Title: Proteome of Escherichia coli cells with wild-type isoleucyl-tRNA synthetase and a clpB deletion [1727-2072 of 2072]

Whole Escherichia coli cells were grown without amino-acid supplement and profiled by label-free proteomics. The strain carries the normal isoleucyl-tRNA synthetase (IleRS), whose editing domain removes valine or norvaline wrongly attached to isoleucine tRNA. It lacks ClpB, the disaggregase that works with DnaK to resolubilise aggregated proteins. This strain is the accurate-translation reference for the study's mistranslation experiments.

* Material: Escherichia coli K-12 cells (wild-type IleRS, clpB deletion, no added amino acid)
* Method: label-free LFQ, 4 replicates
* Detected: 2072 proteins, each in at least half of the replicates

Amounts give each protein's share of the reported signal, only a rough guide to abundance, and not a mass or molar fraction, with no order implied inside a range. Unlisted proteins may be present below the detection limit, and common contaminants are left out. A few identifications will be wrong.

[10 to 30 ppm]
* acpS Holo-[acyl-carrier-protein] synthase
* actP Cation/acetate symporter ActP
* add Adenosine deaminase
* alsB D-allose-binding periplasmic protein
* amiD N-acetylmuramoyl-L-alanine amidase AmiD
* anmK Anhydro-N-acetylmuramic acid kinase
* ansB L-asparaginase 2
* aphA Class B acid phosphatase
* appC Cytochrome bd-II ubiquinol oxidase subunit 1
* ascG HTH-type transcriptional regulator AscG
* astD N-succinylglutamate 5-semialdehyde dehydrogenase
* baeS Signal transduction histidine-protein kinase BaeS
* basR Transcriptional regulatory protein BasR
* bcsB Cyclic di-GMP-binding protein
* betT High-affinity choline transport protein
* bhsA Multiple stress resistance protein BhsA
* bioD2 ATP-dependent dethiobiotin synthetase BioD 2
* bioF 8-amino-7-oxononanoate synthase
* bluR HTH-type transcriptional repressor BluR
* bsmA Lipoprotein BsmA
* btuD Vitamin B12 import ATP-binding protein BtuD
* btuR Corrinoid adenosyltransferase
* ccmE Cytochrome c-type biogenesis protein CcmE
* cecR HTH-type transcriptional dual regulator CecR
* chiA Probable bifunctional chitinase/lysozyme
* clcA H(+)/Cl(-) exchange transporter ClcA
* clpP ATP-dependent Clp protease proteolytic subunit
* clpS ATP-dependent Clp protease adapter protein ClpS
* clsC Cardiolipin synthase C
* cobT Nicotinate-nucleotide--dimethylbenzimidazole phosphoribosyltransferase
* cohE Prophage repressor CohE
* comR HTH-type transcriptional repressor ComR
* csdA Cysteine desulfurase CsdA
* csrD RNase E specificity factor CsrD
* cueR HTH-type transcriptional regulator CueR
* cysU Sulfate transport system permease protein CysT
* dam DNA adenine methylase
* dctA Aerobic C4-dicarboxylate transport protein
* ddpA Probable D,D-dipeptide-binding periplasmic protein DdpA
* def Peptide deformylase
* dgcJ Probable diguanylate cyclase DgcJ
* dgcP Diguanylate cyclase DgcP
* dgkA Diacylglycerol kinase
* digH Glycosyl hydrolase DigH
* dinI DNA damage-inducible protein I
* dinJ Antitoxin DinJ
* dnaC Replicative helicase loader DnaC
* dosC Diguanylate cyclase DosC
* dppB Dipeptide transport system permease protein DppB
* dusC tRNA-dihydrouridine(16) synthase
* elyC Envelope biogenesis factor ElyC
* envZ Sensor histidine kinase EnvZ
* epmA Elongation factor P--(R)-beta-lysine ligase
* epmC Elongation factor P lysine hydroxylase
* fadJ Fatty acid oxidation complex subunit alpha
* fdhD Sulfur carrier protein FdhD
* feoA Fe(2+) transport protein A
* fimH Type 1 fimbrin D-mannose specific adhesin
* fldB Flavodoxin 2
* flgM Negative regulator of flagellin synthesis
* folM Dihydromonapterin reductase
* frdC Fumarate reductase subunit C
* frlR Probable fructoselysine utilization operon transcriptional repressor
* ftsB Cell division protein FtsB
* ftsL Cell division protein FtsL
* ftsW Probable peptidoglycan glycosyltransferase FtsW
* fur Ferric uptake regulation protein
* ggaR HTH-type transcriptional regulator GgaR
* glsA2 Glutaminase 2
* gltJ Glutamate/aspartate import permease protein GltJ
* gluQ Glutamyl-Q tRNA(Asp) synthetase
* glxK Glycerate 3-kinase
* gmhB D-glycero-beta-D-manno-heptose-1,7-bisphosphate 7-phosphatase
* gntT High-affinity gluconate transporter
* gudD Glucarate dehydratase
* hemA Glutamyl-tRNA reductase
* hemF Oxygen-dependent coproporphyrinogen-III oxidase
* hemW Heme chaperone HemW
* hipB Antitoxin HipB
* hisM Histidine/lysine/arginine/ornithine transport system permease protein HisM
* hisQ Histidine/lysine/arginine/ornithine transport system permease protein HisQ
* holB DNA polymerase III subunit delta'
* holD DNA polymerase III subunit psi
* hprS Sensor histidine kinase HprS
* hxpA Hexitol phosphatase A
* hycI Hydrogenase 3 maturation protease
* iclR Transcriptional repressor IclR
* insH21/insH11/insH10/… Transposase InsH for insertion sequence element IS5U
* intS Prophage integrase IntS
* iraP Anti-adapter protein IraP
* ispF 2-C-methyl-D-erythritol 2,4-cyclodiphosphate synthase
* kdpD Sensor protein KdpD
* kdsC 3-deoxy-D-manno-octulosonate 8-phosphate phosphatase KdsC
* kduD 2-dehydro-3-deoxy-D-gluconate 5-dehydrogenase
* kefG Glutathione-regulated potassium-efflux system ancillary protein KefG
* kup Low affinity potassium transport system protein Kup
* lhgD L-2-hydroxyglutarate dehydrogenase
* lipB Octanoyltransferase
* lpxK Tetraacyldisaccharide 4'-kinase
* lpxT Lipid A 1-diphosphate synthase
* lsrB Autoinducer 2-binding protein LsrB
* maa Maltose O-acetyltransferase
* malK Maltose/maltodextrin import ATP-binding protein MalK
* mazE Antitoxin MazE
* mazF Endoribonuclease toxin MazF
* mazG Nucleoside triphosphate pyrophosphohydrolase
* mcrB Type IV methyl-directed restriction enzyme EcoKMcrB subunit
* mdtB Multidrug resistance protein MdtB
* mepA Penicillin-insensitive murein endopeptidase
* mhpR DNA-binding transcriptional activator MhpR
* mmuP Probable S-methylmethionine permease
* mngR Mannosyl-D-glycerate transport/metabolism system repressor MngR
* mobA Molybdenum cofactor guanylyltransferase
* moeB Molybdopterin-synthase adenylyltransferase
* mraZ Transcriptional regulator MraZ
* nanA N-acetylneuraminate lyase
* nanE Putative N-acetylmannosamine-6-phosphate 2-epimerase
* nanQ N-acetylneuraminate anomerase NanQ
* nanY 2,7-anhydro-N-acetylneuraminate hydratase
* narG Respiratory nitrate reductase 1 alpha chain
* narK Nitrate/nitrite antiporter NarK
* nei Endonuclease 8
* nth Endonuclease III
* nudK GDP-mannose pyrophosphatase
* nudL Uncharacterized Nudix hydrolase NudL
* nuoJ NADH-quinone oxidoreductase subunit J
* nuoL NADH-quinone oxidoreductase subunit L
* oxc Oxalyl-CoA decarboxylase
* panZ PanD regulatory factor
* pdeI Probable cyclic di-GMP phosphodiesterase PdeI
* pepE Peptidase E
* pgsA CDP-diacylglycerol--glycerol-3-phosphate 3-phosphatidyltransferase
* phrB Deoxyribodipyrimidine photo-lyase
* pncA Nicotinamidase
* potC Spermidine/putrescine transport system permease protein PotC
* prlF Antitoxin PrlF
* psiF Phosphate starvation-inducible protein PsiF
* pspC Phage shock protein C
* pspF Psp operon transcriptional activator
* pstA Phosphate transport system permease protein PstA
* pstC Phosphate transport system permease protein PstC
* pyrE Orotate phosphoribosyltransferase
* ratA Ribosome association toxin RatA
* relE mRNA interferase toxin RelE
* rfaH Transcription antitermination protein RfaH
* rffH Glucose-1-phosphate thymidylyltransferase 2
* rimI [Ribosomal protein bS18]-alanine N-acetyltransferase
* rnhB Ribonuclease HII
* rnt Ribonuclease T
* rplN Large ribosomal subunit protein uL14
* rsmJ Ribosomal RNA small subunit methyltransferase J
* rspB Starvation-sensing protein RspB
* rspR HTH-type transcriptional repressor RspR
* rssA NTE family protein RssA
* rsxB Ion-translocating oxidoreductase complex subunit B
* rutR HTH-type transcriptional regulator RutR
* sanA Protein SanA
* sapF Putrescine export system ATP-binding protein SapF
* sbcD Nuclease SbcCD subunit D
* sfsA Sugar fermentation stimulation protein A
* slmA Nucleoid occlusion factor SlmA
* smrB Ribosome rescue factor SmrB
* tam Trans-aconitate 2-methyltransferase
* tatC Sec-independent protein translocase protein TatC
* tcdA tRNA threonylcarbamoyladenosine dehydratase
* thiB Thiamine-binding periplasmic protein
* truA tRNA pseudouridine synthase A
* truC tRNA pseudouridine synthase C
* tusD Sulfurtransferase TusD
* ubiJ Ubiquinone biosynthesis accessory factor UbiJ
* ubiT Ubiquinone biosynthesis accessory factor UbiT
* ucpA Oxidoreductase UcpA
* uidR HTH-type transcriptional regulator UidR
* uspC Universal stress protein C
* waaC Lipopolysaccharide heptosyltransferase 1
* waaL O-antigen ligase
* waaP Lipopolysaccharide core heptose(I) kinase WaaP
* waaS Lipopolysaccharide core biosynthesis protein WaaS
* waaZ Probable 3-deoxy-manno-octulosonic acid transferase
* wecA Undecaprenyl-phosphate alpha-N-acetylglucosaminyl 1-phosphate transferase
* yacC Uncharacterized protein YacC
* yaeQ Uncharacterized protein YaeQ
* yafD UPF0294 protein YafD
* yaiI UPF0178 protein YaiI
* yajI Uncharacterized lipoprotein YajI
* ybaQ Uncharacterized HTH-type transcriptional regulator YbaQ
* ybcH Uncharacterized protein YbcH
* ybdF Uncharacterized protein YbdF
* ybdR Uncharacterized zinc-type alcohol dehydrogenase-like protein YbdR
* ybfA Uncharacterized protein YbfA
* ybhA Pyridoxal phosphate phosphatase YbhA
* ybhF Probable multidrug ABC transporter ATP-binding protein YbhF
* ybhR Probable multidrug ABC transporter permease YbhR
* ybiO Moderate conductance mechanosensitive channel YbiO
* ybjS Uncharacterized protein YbjS
* ybjT Putative NAD(P)-binding protein YbjT
* ycaK Uncharacterized NAD(P)H oxidoreductase YcaK
* ycfL Uncharacterized protein YcfL
* ycfS Probable L,D-transpeptidase YcfS
* ycgM Oxaloacetate tautomerase YcgM
* ychJ UPF0225 protein YchJ
* yciA Acyl-CoA thioester hydrolase YciA
* ycjF UPF0283 membrane protein YcjF
* ydbL Probable chaperone-like protein YdbL
* ydfK/ynaE Cold shock protein YdfK
* ydgD Uncharacterized serine protease YdgD
* yeaC Uncharacterized protein YeaC
* yeaH UPF0229 protein YeaH
* yebG Uncharacterized protein YebG
* yedJ Uncharacterized protein YedJ
* yegD Uncharacterized chaperone protein YegD
* yegR Uncharacterized protein YegR
* yegS Lipid kinase YegS
* yehS Uncharacterized protein YehS
* yeiE Uncharacterized HTH-type transcriptional regulator YeiE
* yfaZ Outer membrane protein YfaZ
* yfhG Uncharacterized protein YfhG
* yfhH Uncharacterized HTH-type transcriptional regulator YfhH
* yfjD UPF0053 inner membrane protein YfjD
* ygaP Thiosulfate sulfurtransferase YgaP
* ygdG Flap endonuclease Xni
* yggU UPF0235 protein YggU
* ygiD 4,5-DOPA dioxygenase extradiol
* yhfK Uncharacterized protein YhfK
* yicS Uncharacterized protein YicS
* yigZ IMPACT family member YigZ
* yjbB Putative inorganic phosphate export protein YjbB
* yjbQ UPF0047 protein YjbQ
* yjcE Uncharacterized Na(+)/H(+) exchanger YjcE
* yjcH Inner membrane protein YjcH
* yjiN Uncharacterized protein YjiN
* yliI Aldose sugar dehydrogenase YliI
* ymgG UPF0757 protein YmgG
* ymjA Uncharacterized protein YmjA
* ynfC UPF0257 lipoprotein YnfC
* yniB Uncharacterized protein YniB
* yoaE UPF0053 inner membrane protein YoaE
* yodD Uncharacterized protein YodD
* yqhC HTH-type transcriptional regulator YqhC
* yqjK Uncharacterized protein YqjK
* yrfG GMP/IMP nucleotidase YrfG
* ytjB Probable inner membrane protein Smp
* znuC Zinc import ATP-binding protein ZnuC

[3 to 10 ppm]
* aaeR HTH-type transcriptional activator AaeR
* alkA DNA-3-methyladenine glycosylase 2
* appY HTH-type transcriptional regulator AppY
* araA L-arabinose isomerase
* arnB UDP-4-amino-4-deoxy-L-arabinose--oxoglutarate aminotransferase
* artM Arginine ABC transporter permease protein ArtM
* brnQ Branched-chain amino acid permease BrnQ
* btsR Transcriptional regulatory protein BtsR
* cbl HTH-type transcriptional regulator cbl
* cedA Cell division activator CedA
* cheY Chemotaxis protein CheY
* cmoM tRNA 5-carboxymethoxyuridine methyltransferase
* creB Transcriptional regulatory protein CreB
* cspB Cold shock-like protein CspB
* csrA Carbon storage regulator
* cvrA K(+)/H(+) antiporter NhaP2
* cynR HTH-type transcriptional regulator CynR
* cysW Sulfate transport system permease protein CysW
* dgcI Probable diguanylate cyclase DgcI
* dmlA D-malate dehydrogenase [decarboxylating]
* flk Flagellar regulator flk
* folK 2-amino-4-hydroxy-6-hydroxymethyldihydropteridine pyrophosphokinase
* fsr Fosmidomycin resistance protein
* fucO Lactaldehyde reductase
* fxsA UPF0716 protein FxsA
* gadW HTH-type transcriptional regulator GadW
* galP Galactose-proton symporter
* gcvR Glycine cleavage system transcriptional repressor
* glaH Glutarate 2-hydroxylase
* higA Antitoxin HigA
* hinT Purine nucleoside phosphoramidase
* hypE Carbamoyl dehydratase HypE
* idi Isopentenyl-diphosphate Delta-isomerase
* ilvG Putative acetolactate synthase isozyme 2 large subunit
* kefB Glutathione-regulated potassium-efflux system protein KefB
* kefF Glutathione-regulated potassium-efflux system ancillary protein KefF
* lpxL Lipid A biosynthesis lauroyltransferase
* malF Maltose/maltodextrin transport system permease protein MalF
* mcbR HTH-type transcriptional regulator McbR
* menE 2-succinylbenzoate--CoA ligase
* mepK Peptidoglycan L,D-endopeptidase MepK
* metI D-methionine transport system permease protein MetI
* mglA Galactose/methyl galactoside import ATP-binding protein MglA
* mpaA Murein peptide amidase A
* mraY Phospho-N-acetylmuramoyl-pentapeptide-transferase
* mtlR Mannitol operon repressor
* murJ Lipid II flippase MurJ
* murR HTH-type transcriptional regulator MurR
* mutM Formamidopyrimidine-DNA glycosylase
* mutY Adenine DNA glycosylase
* narH Respiratory nitrate reductase 1 beta chain
* nemR HTH-type transcriptional repressor NemR
* nmpC Putative outer membrane porin protein NmpC
* nrdI Protein NrdI
* nudG CTP pyrophosphohydrolase
* pdeN Probable cyclic di-GMP phosphodiesterase PdeN
* pgpB Phosphatidylglycerophosphatase B
* phnO Aminoalkylphosphonate N-acetyltransferase
* potH Putrescine transport system permease protein PotH
* prmA Ribosomal protein L11 methyltransferase
* psuT/nupX Putative pseudouridine transporter
* rcnR Transcriptional repressor RcnR
* rlmC 23S rRNA (uracil(747)-C(5))-methyltransferase RlmC
* rmf Ribosome modulation factor
* rmuC DNA recombination protein RmuC
* rspA Starvation-sensing protein RspA
* sdaC Serine transporter SdaC
* smrA Probable DNA endonuclease SmrA
* tatD 3'-5' ssDNA/RNA exonuclease TatD
* treB PTS system trehalose-specific EIIBC component
* treC Trehalose-6-phosphate hydrolase
* tusE Sulfurtransferase TusE
* ubiX Flavin prenyltransferase UbiX
* uxaB Altronate oxidoreductase
* waaQ Lipopolysaccharide heptosyltransferase 3
* wbbJ Putative lipopolysaccharide biosynthesis O-acetyl transferase WbbJ
* wecD dTDP-fucosamine acetyltransferase
* xseB Exodeoxyribonuclease 7 small subunit
* yagH Putative beta-xylosidase
* yahF Uncharacterized protein YahF
* ybcL UPF0098 protein YbcL
* ybfE Uncharacterized protein YbfE
* ycgN UPF0260 protein YcgN
* ycjW Uncharacterized HTH-type transcriptional regulator YcjW
* ycjY Uncharacterized protein YcjY
* ydcH Uncharacterized protein YdcH
* ydcY Uncharacterized protein YdcY
* ydfI Uncharacterized oxidoreductase YdfI
* ydhJ Uncharacterized protein YdhJ
* ydiK Putative transport protein YdiK
* ydjY Uncharacterized protein YdjY
* ygaV HTH-type transcriptional regulator YgaV
* yhbP UPF0306 protein YhbP
* yjcO Sel1-repeat-containing protein YjcO
* yjjJ Toxin YjjJ
* ymgD Uncharacterized protein YmgD

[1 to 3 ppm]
* amtB Ammonium transporter AmtB
* dctR HTH-type transcriptional regulator DctR
* puuD Gamma-glutamyl-gamma-aminobutyrate hydrolase PuuD
* rppH RNA pyrophosphohydrolase
* sgrR HTH-type transcriptional regulator SgrR

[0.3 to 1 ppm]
* clpB Chaperone protein ClpB
* zinT Metal-binding protein ZinT